== Ust (Uronyl-2-sulfotransferase) in Rattus norvegicus [D3ZPB6] ==

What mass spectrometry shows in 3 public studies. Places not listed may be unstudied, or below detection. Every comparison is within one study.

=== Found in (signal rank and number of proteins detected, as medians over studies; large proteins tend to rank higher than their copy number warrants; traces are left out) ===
  oligodendrocyte precursor cells [rank 2100 of 3400 (1 study)]
  bone marrow mesenchymal stromal cells [rank 3300 of 7300 (1 study)]

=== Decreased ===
  lung tissue of rats | 24 h after oleic acid vs before treatment | 4.3× (n=3)